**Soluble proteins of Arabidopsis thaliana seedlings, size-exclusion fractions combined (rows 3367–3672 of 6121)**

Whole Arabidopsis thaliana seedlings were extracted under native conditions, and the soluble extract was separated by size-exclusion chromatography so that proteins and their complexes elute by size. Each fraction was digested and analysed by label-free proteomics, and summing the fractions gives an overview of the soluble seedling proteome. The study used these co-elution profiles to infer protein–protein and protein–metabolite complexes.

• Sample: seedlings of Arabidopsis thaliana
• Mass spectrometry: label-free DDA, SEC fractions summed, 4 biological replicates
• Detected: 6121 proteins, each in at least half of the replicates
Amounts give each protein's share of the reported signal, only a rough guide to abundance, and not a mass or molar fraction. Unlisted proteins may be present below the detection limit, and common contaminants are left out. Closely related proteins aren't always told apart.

3367. Peptide-N(4)-(N-acetyl-beta-glucosaminyl)asparagine amidase (PNG1)  6.3 ppm
3368. Large ribosomal subunit protein uL11z (RPL12A)  6.3 ppm
3369. Ran-binding protein M homolog (RANBPM)  6.2 ppm
3370. Acyl-CoA hydrolase 2 (ACH2)  6.2 ppm
3371. Protein LURP-one-related 12 (At3g15810)  6.2 ppm
3372. NAD(P)-binding Rossmann-fold superfamily protein (At1g66800)  6.2 ppm
3373. Flavin-containing monooxygenase FMO GS-OX-like 4 (At1g62600)  6.2 ppm
3374. Zinc finger, C3HC4 type (RING finger) family protein (At5g23110)  6.2 ppm
3375. Pseudouridine synthase family protein (At1g20370)  6.2 ppm
3376. Eukaryotic aspartyl protease family protein (AT3G61820.1)  6.2 ppm
3377. Protein of unknown function (DUF3550/UPF0682) (At3g03570)  6.2 ppm
3378. Tautomerase/MIF superfamily protein (AT5G57170)  6.2 ppm
3379. Large ribosomal subunit protein bL33c (rpl33)  6.2 ppm
3380. NADP-dependent malic enzyme 1 (NADP-ME1)  6.2 ppm
3381. WD repeat-containing protein 55 (WDR55)  6.1 ppm
3382. Non-specific lipid transfer protein GPI-anchored 1 (LTPG1)  6.1 ppm
3383. Protein ALTERED SEED GERMINATION 2 (ASG2)  6.1 ppm
3384. Protein CROWDED NUCLEI 1 (CRWN1)  6.1 ppm
3385. NagB/RpiA/CoA transferase-like superfamily protein (At1g72340)  6.1 ppm
3386. Thioredoxin superfamily protein (At1g76020)  6.1 ppm
3387. Prefoldin subunit 4 (PFD4)  6.1 ppm
3388. Peptidyl-prolyl cis-trans isomerase CYP40 (CYP40)  6.1 ppm
3389. 1-aminocyclopropane-1-carboxylate oxidase homolog 12 (At5g59540)  6.1 ppm
3390. Beta-galactosidase 6 (BGAL6)  6.1 ppm
3391. Iron-sulfur cluster co-chaperone protein HscB homolog (HSCB)  6.1 ppm
3392. Dihydrofolate synthetase (DHFS)  6.1 ppm
3393. tRNA (guanine(26)-N(2))-dimethyltransferase 2 (At3g02320)  6 ppm
3394. UDP-glycosyltransferase 87A1 (UGT87A1)  6 ppm
3395. Protein IWS1 homolog 1 (IWS1)  6 ppm
3396. Chorismate mutase 2 (CM2)  6 ppm
3397. Protein TOC75-3, chloroplastic (TOC75-3)  6 ppm
3398. Nucleic acid-binding, OB-fold-like protein (At3g18580)  6 ppm
3399. Protein disulfide isomerase pTAC5, chloroplastic (PTAC5)  6 ppm
3400. RNA-binding (RRM/RBD/RNP motifs) family protein (AT1G70200.1)  6 ppm
3401. Purple acid phosphatase 4 (PAP4)  6 ppm
3402. Pentatricopeptide repeat-containing protein At2g02750 (PCMP-E22)  6 ppm
3403. Splicing factor 3B subunit 6-like protein (At5g12190)  6 ppm
3404. Fasciclin-like arabinogalactan protein 18 (FLA18)  6 ppm
3405. Two-on-two hemoglobin-3 (GLB3)  6 ppm
3406. Small ribosomal subunit protein mS81 (rPPR8) (At5g15980)  6 ppm
3407. Mov34/MPN/PAD-1 family protein (AT1G80210.1)  6 ppm
3408. MLP-like protein 168 (MLP168)  6 ppm
3409. Ribosomal protein L1p/L10e family (At3g58660)  6 ppm
3410. Serine/arginine-rich splicing factor RS31 (RS31)  5.9 ppm
3411. Uncharacterized protein At2g39795, mitochondrial (At2g39795)  5.9 ppm
3412. UBP1-associated protein 2C (UBA2C)  5.9 ppm
3413. dentin sialophosphoprotein-related (AT4G20720)  5.9 ppm
3414. Sm-like protein LSM3B (LSM3B)  5.9 ppm
3415. Oleosin 18.5 kDa (At4g25140)  5.9 ppm
3416. DNA repair RAD52-like protein 1, mitochondrial (RAD52-1)  5.9 ppm
3417. Ribosomal protein L4/L1 family (At2g20060)  5.9 ppm
3418. Translation factor GUF1 homolog, chloroplastic (At5g08650)  5.9 ppm
3419. Bifunctional dethiobiotin synthetase/7,8-diamino-pelargonic acid aminotransferase, mitochondrial (BIO3-BIO1)  5.9 ppm
3420. NAD(P)-binding Rossmann-fold superfamily protein (At4g13180)  5.9 ppm
3421. Beta-glucosidase 8 (BGLU8)  5.9 ppm
3422. alpha/beta-Hydrolases superfamily protein (AT5G11910)  5.9 ppm
3423. Chaperone protein ClpD, chloroplastic (CLPD)  5.9 ppm
3424. DNA-directed RNA polymerase family protein (AT1G60850.2)  5.9 ppm
3425. Lactoylglutathione lyase / glyoxalase I family protein (AT2G32090.1)  5.8 ppm
3426. DEAD-box ATP-dependent RNA helicase 12 (RH12)  5.8 ppm
3427. Alpha-amylase 1 (AMY1)  5.8 ppm
3428. Ankyrin repeat family protein (At3g09890)  5.8 ppm
3429. Thioredoxin Y1, chloroplastic (At1g76760)  5.8 ppm
3430. Protein pleiotropic regulatory locus 1 (PRL1)  5.8 ppm
3431. Nicotinamidase 1 (NIC1)  5.8 ppm
3432. Protein HEAT STRESS TOLERANT DWD 1 (HTD1)  5.8 ppm
3433. Scarecrow-like protein 5 (SCL5)  5.8 ppm
3434. Exosome complex component RRP4 homolog (RRP4)  5.8 ppm
3435. Amidase family protein (AT5G07360)  5.8 ppm
3436. Subtilisin-like protease SBT4.12 (SBT4.12)  5.8 ppm
3437. Flap endonuclease 1 (FEN1)  5.8 ppm
3438. Large ribosomal subunit protein eL43z (RPL37AB)  5.8 ppm
3439. RAF-like serine/threonine-protein kinase 20 (RAF20)  5.8 ppm
3440. Serine/threonine protein phosphatase 2A 57 kDa regulatory subunit B' beta isoform (B'BETA)  5.7 ppm
3441. tRNase Z TRZ1 (TRZ1)  5.7 ppm
3442. Guanylate kinase 3, chloroplastic (GK3)  5.7 ppm
3443. Tubulin-folding cofactor D (TFCD)  5.7 ppm
3444. Dihydroneopterin aldolase 2 (FOLB2)  5.7 ppm
3445. ARM repeat superfamily protein (AT5G37630.1)  5.7 ppm
3446. Uncharacterized protein (At2g23390)  5.7 ppm
3447. Cytochrome c oxidase subunit 5b-2, mitochondrial (COX5B-2)  5.7 ppm
3448. 2-oxoglutarate (2OG) and Fe(II)-dependent oxygenase superfamily protein (At4g16770)  5.7 ppm
3449. DEK, chromatin associated protein (At1g64490)  5.7 ppm
3450. Cysteine proteinase inhibitor 4 (CYS4)  5.7 ppm
3451. Glutathione S-transferase L1 (GSTL1)  5.7 ppm
3452. Oligouridylate-binding protein 1A (UBP1A)  5.7 ppm
3453. unknown protein (At5g13310)  5.7 ppm
3454. Serine/threonine-protein kinase 12 (BHP)  5.6 ppm
3455. FAD-dependent oxidoreductase family protein (AT5G48440)  5.6 ppm
3456. Tetratricopeptide repeat (TPR)-like superfamily protein (At1g04190)  5.6 ppm
3457. PRA1 family protein B1 (PRA1B1)  5.6 ppm
3458. Cytosolic sulfotransferase 8 (SOT8)  5.6 ppm
3459. DNAJ heat shock N-terminal domain-containing protein (AT4G39150)  5.6 ppm
3460. S-adenosyl-L-methionine-dependent methyltransferases superfamily protein (At5g50110)  5.6 ppm
3461. Peroxidase 49 (PER49)  5.6 ppm
3462. RNA-binding protein BRN1 (BRN1)  5.6 ppm
3463. unknown protein (At1g53345)  5.6 ppm
3464. Protein EXECUTER 2, chloroplastic (EX2)  5.6 ppm
3465. 3-ketoacyl-CoA thiolase 1, peroxisomal (KAT1)  5.6 ppm
3466. NAD(P)H-quinone oxidoreductase subunit J, chloroplastic (ndhJ)  5.6 ppm
3467. Probable inactive receptor kinase At5g16590 (At5g16590)  5.5 ppm
3468. Inactive GDSL esterase/lipase-like protein 23 (GLL23)  5.5 ppm
3469. Serine carboxypeptidase-like 11 (SCPL11)  5.5 ppm
3470. Ribosomal protein L25/Gln-tRNA synthetase, anti-codon-binding domain (AT4G23620)  5.5 ppm
3471. Protease Do-like 5, chloroplastic (DEGP5)  5.5 ppm
3472. programmed cell death 2 C-terminal domain-containing protein (At5g64830)  5.5 ppm
3473. Transmembrane 9 superfamily member 12 (TMN12)  5.5 ppm
3474. unknown protein (At4g24175)  5.5 ppm
3475. Large ribosomal subunit protein uL2mz, N-terminal part (RPL2-N)  5.5 ppm
3476. Subtilisin-like protease SBT1.3 (SBT1.3)  5.5 ppm
3477. 2-oxoglutarate (2OG) and Fe(II)-dependent oxygenase superfamily protein (AT5G58660.1)  5.5 ppm
3478. Peroxisomal (S)-2-hydroxyacid oxidase GLO3 (GLO3)  5.5 ppm
3479. Ubiquitin receptor RAD23b (RAD23B)  5.5 ppm
3480. Probable ribose-5-phosphate isomerase 4, chloroplastic (RPI4)  5.5 ppm
3481. Serrate RNA effector molecule (SE)  5.5 ppm
3482. CBL-interacting serine/threonine-protein kinase 26 (CIPK26)  5.5 ppm
3483. Large ribosomal subunit protein uL10x (RPP0C)  5.5 ppm
3484. Probable nucleolar protein 5-1 (NOP5-1)  5.5 ppm
3485. Sorting nexin 2A (SNX2A)  5.4 ppm
3486. Beta-glucosidase 21 (BGLU21)  5.4 ppm
3487. Delta(24)-sterol reductase (DIM)  5.4 ppm
3488. Ras-related protein RABF1 (RABF1)  5.4 ppm
3489. Bifunctional dihydrofolate reductase-thymidylate synthase 2 (THY-2)  5.4 ppm
3490. Nuclear cap-binding protein subunit 2 (CBP20)  5.4 ppm
3491. Protein argonaute 1 (AGO1)  5.4 ppm
3492. Cytidine deaminase 8 (CDA8)  5.4 ppm
3493. Protein decapping 5 (DCP5)  5.4 ppm
3494. tRNAse Z TRZ4, mitochondrial (TRZ4)  5.4 ppm
3495. Protein TIC110, chloroplastic (TIC110)  5.4 ppm
3496. Probable 3-hydroxyisobutyrate dehydrogenase-like 3, mitochondrial (At1g71180)  5.4 ppm
3497. Protein of unknown function (DUF1421) (At3g01560)  5.4 ppm
3498. Peptidyl-prolyl cis-trans isomerase CYP19-1 (CYP19-1)  5.3 ppm
3499. Elongation factor G-1, mitochondrial (MEFG1)  5.3 ppm
3500. Phosphopantothenate--cysteine ligase 1 (PPCS1)  5.3 ppm
3501. Mitochondrial glycoprotein family protein (At4g32605)  5.3 ppm
3502. 3-methyl-2-oxobutanoate hydroxymethyltransferase 2, mitochondrial (KPHMT2)  5.3 ppm
3503. ATP synthase subunit O, mitochondrial (At5g13450)  5.3 ppm
3504. Guanylate kinase 2 (GK-2)  5.3 ppm
3505. Calreticulin-3 (CRT3)  5.3 ppm
3506. LOCATED IN: cell wall, plant-type cell wall (At1g21670)  5.3 ppm
3507. Beta-adaptin-like protein C (BETAC-AD)  5.3 ppm
3508. Calmodulin-binding transcription activator 5 (CAMTA5)  5.3 ppm
3509. Glutaredoxin-C1 (GRXC1)  5.3 ppm
3510. PHD finger protein ALFIN-LIKE 7 (AL7)  5.3 ppm
3511. Chitin elicitor receptor kinase 1 (CERK1)  5.2 ppm
3512. Probable protein phosphatase 2C 59 (WIN2)  5.2 ppm
3513. Thioredoxin superfamily protein (At5g14240)  5.2 ppm
3514. Polyadenylate-binding protein RBP47C' (RBP47C')  5.2 ppm
3515. Galactose mutarotase-like superfamily protein (AT3G47800.1)  5.2 ppm
3516. Probable alpha,alpha-trehalose-phosphate synthase [UDP-forming] 10 (TPS10)  5.2 ppm
3517. Enoyl-CoA delta isomerase 1, peroxisomal (ECI1)  5.2 ppm
3518. Single-stranded nucleic acid binding R3H protein (At5g05100)  5.2 ppm
3519. BTB/POZ domain-containing protein (At5g59140)  5.2 ppm
3520. crooked neck protein, putative / cell cycle protein, putative (At5g41770)  5.2 ppm
3521. Small ribosomal subunit protein uS9y (RPS16B)  5.2 ppm
3522. ARM repeat superfamily protein (AT1G14300)  5.2 ppm
3523. Sm-like protein LSM36B (LSM6B)  5.2 ppm
3524. Ubiquitin-ribosomal protein eS31x fusion protein (RPS27AC)  5.2 ppm
3525. Ribosomal protein L13 family protein (AT3G01790)  5.2 ppm
3526. S-adenosyl-L-methionine-dependent methyltransferases superfamily protein (At3g60910)  5.2 ppm
3527. DNA polymerase alpha 2 (AT1G67630.1)  5.2 ppm
3528. SNARE-like superfamily protein (At1g80500)  5.1 ppm
3529. elongation factor P (EF-P) family protein (AT4G26310)  5.1 ppm
3530. CD2-binding protein-related (AT5G09390)  5.1 ppm
3531. Topless-related protein 4 (TPR4)  5.1 ppm
3532. Tetratricopeptide repeat (TPR)-like superfamily protein (At1g27150)  5.1 ppm
3533. Alpha-L-fucosidase 1 (FUC1)  5.1 ppm
3534. Glutamyl-tRNA(Gln) amidotransferase subunit C, chloroplastic/mitochondrial (GATC)  5.1 ppm
3535. Glutathione S-transferase F3 (GSTF3)  5.1 ppm
3536. Ribosomal L18p/L5e family protein (At3g20230)  5.1 ppm
3537. Replication protein A 14 kDa subunit B (RPA3B)  5.1 ppm
3538. Probable cysteine protease RD21C (RD21C)  5.1 ppm
3539. Probable alpha-mannosidase At5g66150 (At5g66150)  5.1 ppm
3540. PRA1 family protein B2 (PRA1B2)  5.1 ppm
3541. alpha/beta-Hydrolases superfamily protein (At5g19050)  5.1 ppm
3542. NADH dehydrogenase [ubiquinone] iron-sulfur protein 3 (NAD9)  5 ppm
3543. Protein EARLY RESPONSIVE TO DEHYDRATION 15 (ERD15)  5 ppm
3544. SNF1-related protein kinase catalytic subunit alpha KIN11 (KIN11)  5 ppm
3545. Beta-fructofuranosidase, insoluble isoenzyme CWINV1 (CWINV1)  5 ppm
3546. 1-aminocyclopropane-1-carboxylate oxidase homolog 2 (At1g06640)  5 ppm
3547. Probable 3-hydroxyisobutyrate dehydrogenase-like 2, mitochondrial (At1g71170)  5 ppm
3548. Uncharacterized GPI-anchored protein At5g19250 (At5g19250)  5 ppm
3549. Oxidoreductase family protein (At4g17370)  5 ppm
3550. tRNA dimethylallyltransferase 9 (IPT9)  5 ppm
3551. H/ACA ribonucleoprotein complex subunit 3-like protein (At2g20490)  5 ppm
3552. Regulator of nonsense transcripts UPF2 (UPF2)  5 ppm
3553. FUNCTIONS IN: molecular_function unknown (AT3G23760.1)  5 ppm
3554. Probable transcription factor At5g28040 (At5g28040)  5 ppm
3555. Beta-galactosidase 1 (BGAL1)  5 ppm
3556. Cysteine-rich receptor-like protein kinase 2 (CRK2)  5 ppm
3557. unknown protein (At1g22970)  5 ppm
3558. UDP-glucosyl transferase 73B2 (UGT73B2)  5 ppm
3559. Probable ADP-ribosylation factor GTPase-activating protein AGD6 (AGD6)  4.9 ppm
3560. Oleosin 21.2 kDa (At5g40420)  4.9 ppm
3561. Putative transcription elongation factor SPT5 homolog 1 (At4g08350)  4.9 ppm
3562. Temperature-induced lipocalin-1 (TIL)  4.9 ppm
3563. Tropinone reductase homolog At2g29290 (At2g29290)  4.9 ppm
3564. FtsJ-like methyltransferase family protein (At4g25730)  4.9 ppm
3565. Ypt/Rab-GAP domain of gyp1p superfamily protein (At2g30710)  4.9 ppm
3566. 2-oxoglutarate (2OG) and Fe(II)-dependent oxygenase superfamily protein (AT4G16330.2)  4.9 ppm
3567. Topless-related protein 1 (TPR1)  4.9 ppm
3568. Cytochrome b561 and DOMON domain-containing protein At3g07570 (At3g07570)  4.9 ppm
3569. Pentatricopeptide repeat-containing protein At5g28460 (At5g28460)  4.9 ppm
3570. Protein kinase superfamily protein (At5g14720)  4.9 ppm
3571. ADP-ribosylation factor GTPase-activating protein AGD7 (AGD7)  4.9 ppm
3572. DNA replication licensing factor MCM6 (MCM6)  4.9 ppm
3573. ARM repeat superfamily protein (At3g08960)  4.9 ppm
3574. Small ribosomal subunit protein eS4x (RPS4D)  4.9 ppm
3575. Ribosomal protein S24/S35, mitochondrial (AT3G18240)  4.9 ppm
3576. BEST Arabidopsis thaliana protein match is: eukaryotic initiation factor 4A-III (TAIR:AT3G19760.1) (AT4G37020)  4.9 ppm
3577. Phospholipase A I (PLA1)  4.9 ppm
3578. CHD3-type chromatin-remodeling factor PICKLE (PKL)  4.9 ppm
3579. ARM repeat superfamily protein (At3g02710)  4.9 ppm
3580. DNA polymerase I A, chloroplastic/mitochondrial (POLIA)  4.9 ppm
3581. DnaJ domain (AT5G06110)  4.8 ppm
3582. Uridine/cytidine kinase UKL1, chloroplastic (UKL1)  4.8 ppm
3583. Proteinase inhibitor, propeptide (At1g71950)  4.8 ppm
3584. 1-aminocyclopropane-1-carboxylate oxidase homolog 6 (At1g04350)  4.8 ppm
3585. Lipoyl synthase, mitochondrial (LIP1)  4.8 ppm
3586. Ribosome biogenesis regulatory protein homolog (At2g37990)  4.8 ppm
3587. DNA polymerase I B, chloroplastic/mitochondrial (POLIB)  4.8 ppm
3588. Protein RST1 (RST1)  4.8 ppm
3589. Ras-related protein RABG3a (RABG3A)  4.8 ppm
3590. Vacuolar protein sorting-associated protein 32 homolog 1 (VPS32.1)  4.8 ppm
3591. RabGAP/TBC domain-containing protein (AT5G52580)  4.8 ppm
3592. DNA-directed RNA polymerase I subunit 1 (NRPA1)  4.8 ppm
3593. Protein BCCIP homolog (At2g44510)  4.8 ppm
3594. Thioredoxin-like protein CXXS1 (CXXS1)  4.8 ppm
3595. SUMO-activating enzyme subunit 1A (SAE1A)  4.8 ppm
3596. Intermediate cleaving peptidase 55, mitochondrial (ICP55)  4.8 ppm
3597. unknown protein (At1g06510)  4.8 ppm
3598. GTPase LSG1-2 (LSG1-2)  4.8 ppm
3599. MA3 DOMAIN-CONTAINING TRANSLATION REGULATORY FACTOR 2 (MRF2)  4.8 ppm
3600. Phototropin-1 (PHOT1)  4.7 ppm
3601. Ribonuclease II, chloroplastic/mitochondrial (RNR1)  4.7 ppm
3602. RNA-binding (RRM/RBD/RNP motifs) family protein (At5g04600)  4.7 ppm
3603. Serine/arginine-rich SC35-like splicing factor SCL30 (SCL30)  4.7 ppm
3604. Large ribosomal subunit protein uL14mz (HLP)  4.7 ppm
3605. PHD finger protein ALFIN-LIKE 4 (AL4)  4.7 ppm
3606. Nuclear pore complex protein NUP160 (NUP160)  4.7 ppm
3607. Mo25 family protein (AT5G18940)  4.7 ppm
3608. 5'-methylthioadenosine/S-adenosylhomocysteine nucleosidase (MTN2)  4.7 ppm
3609. Exosome complex component RRP45B (RRP45B)  4.7 ppm
3610. Transducin/WD40 repeat-like superfamily protein (AT1G52730)  4.7 ppm
3611. Polyadenylate-binding protein-interacting protein 6 (CID6)  4.7 ppm
3612. Twinkle homolog protein, chloroplastic/mitochondrial (At1g30680)  4.7 ppm
3613. Serine carboxypeptidase-like 42 (SCPL42)  4.7 ppm
3614. Peptide-N4-(N-acetyl-beta-glucosaminyl)asparagine amidase A protein (AT5G05480.1)  4.7 ppm
3615. Aspartokinase 3, chloroplastic (AK3)  4.7 ppm
3616. AT-rich interactive domain-containing protein 3 (ARID3)  4.6 ppm
3617. Probable rRNA-processing protein EBP2 homolog (EBP2)  4.6 ppm
3618. Starch synthase 2, chloroplastic/amyloplastic (SS2)  4.6 ppm
3619. Pectin lyase-like superfamily protein (AT5G49215)  4.6 ppm
3620. Peptidyl-prolyl cis-trans isomerase CYP18-4 (CYP18-4)  4.6 ppm
3621. DEK domain-containing chromatin-associated protein 4 (DEK4)  4.6 ppm
3622. Protein SWOLLEN 1 (SWO1)  4.6 ppm
3623. TRAF-like family protein (At4g00780)  4.6 ppm
3624. Small RNA-binding protein 11, chloroplastic (S-RBP11)  4.6 ppm
3625. S-adenosyl-L-methionine-dependent methyltransferases superfamily protein (AT3G17365)  4.6 ppm
3626. Protein BOLA1, chloroplastic (BOLA1)  4.6 ppm
3627. ferredoxin-related (At1g02180)  4.6 ppm
3628. Pinoresinol reductase 1 (PRR1)  4.6 ppm
3629. Vacuolar-processing enzyme gamma-isozyme (At4g32940)  4.6 ppm
3630. Protein of unknown function (DUF185) (At3g28700)  4.6 ppm
3631. Phosphatidate phosphatase PAH1 (PAH1)  4.6 ppm
3632. U1 small nuclear ribonucleoprotein A (U1A)  4.6 ppm
3633. Peroxidase 50 (PER50)  4.6 ppm
3634. 109 kDa U5 small nuclear ribonucleoprotein component GFL (GFL)  4.6 ppm
3635. K(+) efflux antiporter 2, chloroplastic (KEA2)  4.6 ppm
3636. Microtubule-associated protein 70-1 (MAP70.1)  4.6 ppm
3637. Exosome complex component RRP41-like (RRP41L)  4.6 ppm
3638. Equilibrative nucleotide transporter 6 (ENT6)  4.6 ppm
3639. Endochitinase CHI (CHI)  4.5 ppm
3640. Chloroplast envelope quinone oxidoreductase homolog (CEQORH)  4.5 ppm
3641. Exportin-T (PSD)  4.5 ppm
3642. L-ascorbate peroxidase 3 (APX3)  4.5 ppm
3643. Protein-L-isoaspartate O-methyltransferase 2 (PIMT2)  4.5 ppm
3644. DEAD-box ATP-dependent RNA helicase 14 (RH14)  4.5 ppm
3645. Tetratricopeptide repeat (TPR)-like superfamily protein (At5g02130)  4.5 ppm
3646. Probable LRR receptor-like serine/threonine-protein kinase At5g10290 (At5g10290)  4.5 ppm
3647. Cytochrome b6-f complex iron-sulfur subunit, chloroplastic (petC)  4.5 ppm
3648. unknown protein (AT2G47010)  4.5 ppm
3649. H/ACA ribonucleoprotein complex subunit 2-like protein (At5g08180)  4.5 ppm
3650. NADH dehydrogenase [ubiquinone] iron-sulfur protein 6, mitochondrial (At3g03070)  4.5 ppm
3651. PsbP domain-containing protein 2, chloroplastic (PPD2)  4.5 ppm
3652. RING-box protein 1a (RBX1A)  4.5 ppm
3653. Cytochrome P450 83A1 (CYP83A1)  4.5 ppm
3654. Metallo-hydrolase/oxidoreductase superfamily protein (AT3G13800)  4.5 ppm
3655. Mitochondrial fission 1 protein A (FIS1A)  4.5 ppm
3656. Oligouridylate-binding protein 1B (UBP1B)  4.5 ppm
3657. Tropinone reductase homolog At2g29320 (At2g29320)  4.5 ppm
3658. Nuclear transcription factor Y subunit C-1 (NFYC1/NFYC4)  4.4 ppm
3659. Protease Do-like 9 (DEGP9)  4.4 ppm
3660. Serine/threonine-protein phosphatase PP-X isozyme 1 (PPX1)  4.4 ppm
3661. Butanoate--CoA ligase AAE1 (AAE1)  4.4 ppm
3662. RNA-binding KH domain-containing protein (AT1G14170)  4.4 ppm
3663. DnaJ domain (AT3G11450.1)  4.4 ppm
3664. E3 ubiquitin-protein ligase HOS1 (HOS1)  4.4 ppm
3665. Thioredoxin F1, chloroplastic (At3g02730)  4.4 ppm
3666. Small ribosomal subunit protein mS86 (RBG6)  4.4 ppm
3667. Probable calcium-binding protein CML20 (CML20)  4.4 ppm
3668. Casein kinase II subunit alpha-4, chloroplastic (CKA4)  4.4 ppm
3669. NADH dehydrogenase [ubiquinone] iron-sulfur protein 2 (NAD7)  4.4 ppm
3670. Probable alpha,alpha-trehalose-phosphate synthase [UDP-forming] 8 (TPS8)  4.4 ppm
3671. Plastid-lipid-associated protein 6, chloroplastic (PAP6)  4.4 ppm
3672. Heat shock protein HSP20/alpha crystallin family (AT5G47590.1)  4.4 ppm